**CA2 – Alpha-carbonic anhydrase domain-containing protein, Cavia porcellus**

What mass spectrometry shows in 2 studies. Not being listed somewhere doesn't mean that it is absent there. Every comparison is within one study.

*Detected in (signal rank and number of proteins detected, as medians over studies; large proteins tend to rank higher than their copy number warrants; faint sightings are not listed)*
- retina  rank 75 of 6600 (1 study)
- cochlea  rank 39 of 1300 (1 study)
- choroid  rank 970 of 6700 (1 study)
- sclera  rank 1200 of 6100 (1 study)